**RHTO_00401 (Glutamine synthetase), Rhodotorula toruloides [M7Y051]**

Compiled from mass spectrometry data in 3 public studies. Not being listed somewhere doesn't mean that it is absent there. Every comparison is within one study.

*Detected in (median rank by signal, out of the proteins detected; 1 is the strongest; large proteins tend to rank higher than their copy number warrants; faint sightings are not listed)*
- cultured cells | no. 1300 of 2800 (3 studies, 1200 to 1300)

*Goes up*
- Rhodotorula toruloides cells grown on xylose in batch bioreactors; 120 h stationary phase vs 48 h exponential phase: 1.6× (n=3)
- Rhodotorula toruloides cells grown on xylose in batch bioreactors; 168 h late stationary phase vs 48 h exponential phase: 1.8× (n=3)